== Callithrix jacchus SF3B2 – Splicing factor 3B subunit 2 ==

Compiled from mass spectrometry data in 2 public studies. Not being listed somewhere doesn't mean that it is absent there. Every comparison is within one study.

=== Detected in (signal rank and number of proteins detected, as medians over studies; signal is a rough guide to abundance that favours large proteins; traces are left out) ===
- testis [#580 of 2500 (1 study)]
- testicular peritubular cells [#980 of 2200 (1 study)]

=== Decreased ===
- bleomycin (25 µg/ml, 24 h, analysed after 10 days) vs DMSO vehicle, in immortalized marmoset testicular peritubular cells (iMKTPC) in culture: 1.5× (n=4)